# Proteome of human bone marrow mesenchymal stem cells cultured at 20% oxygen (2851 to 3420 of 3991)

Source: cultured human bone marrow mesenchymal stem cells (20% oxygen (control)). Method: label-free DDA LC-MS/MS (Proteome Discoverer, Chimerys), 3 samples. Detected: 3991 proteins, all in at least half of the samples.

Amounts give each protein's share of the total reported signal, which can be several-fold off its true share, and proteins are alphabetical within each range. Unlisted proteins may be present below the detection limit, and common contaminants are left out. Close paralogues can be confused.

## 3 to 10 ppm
- AAAS
- AAMDC
- ABCB10
- ABCB7
- ABCB8
- ABCC4
- ABHD16A
- ACAD11
- ACADS
- ACE
- ACTR10
- ADAM9
- ADGRL2
- ADISSP
- AEBP1
- AFAP1
- AGA
- AGK
- AHR
- AKAP8L
- AKR1C4
- AKT2
- AKT3
- ALDH3B1
- AMDHD2
- ANO6
- AP1S2
- APOO
- APOOL
- ARAP1
- ARF1
- ARFGEF1
- ARHGAP10
- ARHGEF10
- ARIH1
- ARL8A
- ARMC9
- ARMCX2
- ARSB
- ASAH1
- ASAP1
- ASB6
- ATAD1
- ATG4B
- ATP11C
- ATP2C1
- ATP5MK
- ATP6AP2
- ATP6V1F
- ATP6V1G1
- ATXN2
- AUP1
- AVL9
- BABAM1
- BAG3
- BAG5
- BCAS2
- BCL10
- BCS1L
- BMS1
- BOP1
- BTN2A1
- C1GALT1C1
- C1orf198
- C1orf50
- C8orf82
- CA12
- CALB2
- CALCOCO2
- CASK
- CASP8
- CC2D1A
- CCDC124
- CCDC51
- CCS
- CCZ1B
- CD151
- CD248
- CD2BP2
- CD81
- CDC123
- CDC42BPA
- CDK6
- CERS5
- CFAP20
- CHMP5
- CIAPIN1
- CISD2
- CLMP
- CLN5
- CLPTM1L
- CLTB
- CNN1
- CNOT9
- COA3
- COG4
- COL4A2
- COL7A1
- COMMD1
- COMMD2
- COMMD4
- COMMD9
- COQ6
- CPS1
- CPSF2
- CPSF3
- CREG1
- CRELD2
- CRIP2
- CSTF2
- CTBS
- CUL7
- CWF19L1
- CYBA
- CYBC1
- DAPK3
- DBR1
- DCP1A
- DCTN6
- DCTPP1
- DDI2
- DDR2
- DDX47
- DDX54
- DDX56
- DENND5A
- DERL2
- DGKA
- DHCR24
- DHPS
- DHRS7B
- DHX36
- DHX38
- DHX8
- DIAPH2
- DNAAF5
- DNAJA3
- DNAJA4
- DNAJC17
- DNAJC19
- DNAJC9
- DNMBP
- DNTTIP2
- DPCD
- DPF2
- DRAP1
- DSE
- DYM
- EBNA1BP2
- EDEM3
- EEF1E1
- EEFSEC
- EGLN1
- EHBP1
- EIF4E2
- ELAC2
- ELP2
- ENTPD4
- EPG5
- EPN3
- EPS15
- ERCC2
- ERCC6
- ERLEC1
- EXOC5
- EXOSC2
- EXOSC5
- FAM114A2
- FAM234A
- FAM91A1
- FAS
- FBLIM1
- FBXO7
- FDFT1
- FHL1
- FMR1
- FNDC3A
- FOXRED1
- FRYL
- FXN
- GABARAP
- GAK
- GALK2
- GALNT7
- GARRE1
- GBP2
- GBP3
- GGA1
- GGCT
- GGT5
- GIT2
- GLA
- GM2A
- GMDS
- GNAI1
- GNB2
- GNE
- GNL2
- GOLGA4
- GOLM1
- GOLPH3
- GPR107
- GRIPAP1
- GSTZ1
- GTF2F2
- GTF3C1
- GTPBP1
- GUSB
- H1-4
- H2BC12
- HACD2
- HAGH
- HLA-E
- HLCS
- HMGN2
- HNRNPLL
- HPS5
- HSD17B11
- HSD3B7
- HSPA14
- IDI1
- IER3IP1
- IFI35
- IFT27
- IGBP1
- IKBKG
- IMP3
- INPPL1
- IQGAP3
- IQSEC1
- IRF9
- ISCU
- ITGA1
- ITGA6
- ITPRIP
- ITSN2
- KIAA1217
- KIF11
- KIF1B
- KIF23
- KIF3A
- KPNA1
- KRR1
- LACTB2
- LARP4
- LARS2
- LEMD3
- LEO1
- LGMN
- LIG1
- LIN7A
- LMAN2L
- LONP2
- LPCAT4
- LRBA
- LRCH3
- LUC7L
- LUM
- LYAR
- M6PR
- MAK16
- MAN2A1
- MAP1LC3A
- MAP2K4
- MAP7D1
- MAPRE2
- MARCHF5
- MBD2
- MCCC2
- MECR
- MED14
- MED18
- MEDAG
- MEST
- METTL1
- MFSD1
- MICOS13
- MICU1
- MIX23
- MOB3A
- MOB4
- MOCS2
- MPDU1
- MPDZ
- MPG
- MPV17
- MRPL14
- MRPL18
- MRPL2
- MRPL23
- MRPL27
- MRPL41
- MRPL48
- MRPL50
- MRPS11
- MRPS15
- MRPS17
- MRPS18B
- MRPS31
- MRPS5
- MRPS9
- MRRF
- MTMR2
- MXRA7
- NADK2
- NCAPG
- NCBP2
- NCS1
- NDUFA2
- NDUFAF2
- NDUFAF7
- NDUFB5
- NDUFB8
- NDUFB9
- NDUFS5
- NDUFV2
- NELFCD
- NEU1
- NFASC
- NFKB1
- NFKB2
- NFYC
- NIT1
- NME7
- NMRAL1
- NOC2L
- NOL6
- NOP9
- NPR2
- NQO2
- NRBP2
- NT5C
- NT5DC1
- NTMT1
- NTPCR
- NUBP2
- NUDCD3
- NUDT19
- NUDT3
- NUMB
- NUP107
- NUP214
- NUP50
- OBSL1
- OCRL
- OGFR
- OPLAH
- ORMDL3
- OSBPL11
- OSBPL9
- OTUD6B
- OXNAD1
- PAF1
- PATL1
- PCCB
- PCID2
- PCYT2
- PDE1C
- PDK1
- PDPR
- PDXP
- PEDS1
- PEX3
- PFDN6
- PGM2L1
- PGP
- PHAX
- PHIP
- PI4KB
- PIGK
- PIGU
- PIH1D1
- PIK3R4
- PIP4K2A
- PIP4K2B
- PIP4K2C
- PKD2
- PLGRKT
- PLXND1
- PNKP
- PNN
- PODXL
- POLD1
- POLR2F
- POP1
- POTEI
- PPID
- PPIL1
- PPOX
- PPP1CC
- PPP1R2
- PPP2R5C
- PREPL
- PRKACB
- PRKD1
- PRNP
- PRPF38B
- PRPSAP2
- PSMB10
- PSMG1
- PSPH
- PTDSS1
- PTDSS2
- PTK2
- PTP4A2
- PTPMT1
- PTTG1IP
- PUM1
- PUS1
- PUS7
- PWP2
- PXK
- PYCR2
- QRICH1
- QSOX1
- QTRT1
- QTRT2
- RAB27A
- RABGEF1
- RABIF
- RAD9A
- RAP2B
- RAVER1
- RBM12B
- RBM28
- RBM34
- RFC3
- RFC5
- RFT1
- RHOB
- RHOT1
- RHOT2
- RICTOR
- RING1
- RNF185
- RP2
- RPAP1
- RPAP3
- RPE
- RPL36A
- RPL36AL
- RPL38
- RPL7L1
- RPS6KB1
- RRAGA
- RRAGC
- RUFY1
- RUFY3
- RXRB
- SAR1B
- SARM1
- SCAMP4
- SCO2
- SDHC
- SEC14L2
- SEC23B
- SELENOF
- SEPTIN5
- SERPINF1
- SETMAR
- SGTB
- SH2D4A
- SHC1
- SHPK
- SIAE
- SIN3A
- SIRT2
- SLC1A3
- SLC25A4
- SLC2A3
- SLC30A7
- SLC33A1
- SLC35F6
- SLC37A3
- SLC4A4
- SLC4A7
- SLC8A1
- SMARCA1
- SMARCA4
- SMARCC1
- SMARCC2
- SMARCE1
- SMG8
- SNF8
- SNRPF
- SNW1
- SNX17
- SOAT1
- SORT1
- SPHK1
- SPOUT1
- SRPK2
- SSH1
- SSU72
- STX10
- SUPT6H
- SUPV3L1
- SYMPK
- SYNJ2BP
- TAOK3
- TATDN1
- TBC1D20
- TBC1D2B
- TBC1D5
- TBCC
- TBL1XR1
- TCEAL3
- TCF25
- TCTN3
- TFIP11
- TGFB1I1
- THUMPD3
- TIA1
- TIMM23
- TIMMDC1
- TIMP1
- TMEM126A
- TMEM245
- TMUB1
- TNFAIP8
- TNS3
- TOR2A
- TRAPPC11
- TRAPPC5
- TRAPPC8
- TRIM22
- TRIM4
- TRIP13
- TRMT1
- TRNT1
- TRUB1
- TSR1
- TTYH3
- UBE2D1
- UBE2D2
- UBP1
- UBQLN1
- UBR5
- UBXN1
- UNC119B
- URGCP
- URM1
- USP11
- USP13
- USP19
- USP39
- USP4
- VCAM1
- VCPIP1
- VIPAS39
- VKORC1L1
- VMP1
- VPS26B
- VPS41
- VPS53
- VPS8
- VRK1
- VTI1A
- WDR12
- WDR13
- WDR74
- WNK1
- XXYLT1
- YAP1
- YIPF3
- YIPF4
- YTHDF3
- ZC3H13
- ZMYND8
- ZNF622